**YTH N6-methyladenosine RNA binding protein 1 (YTHDF1), Chlorocebus sabaeus**

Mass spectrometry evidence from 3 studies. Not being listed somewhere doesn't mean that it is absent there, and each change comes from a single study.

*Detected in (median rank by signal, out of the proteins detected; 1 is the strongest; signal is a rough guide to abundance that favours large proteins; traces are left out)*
- Vero E6 cells (Chlorocebus sabaeus with Severe acute respiratory syndrome coronavirus 2): rank 1200 of 4300 (2 studies, 800 to 1600)
- Vero E6 cells: rank 1800 of 6100 (1 study)
- COS-7 cells: rank 3600 of 7900 (1 study)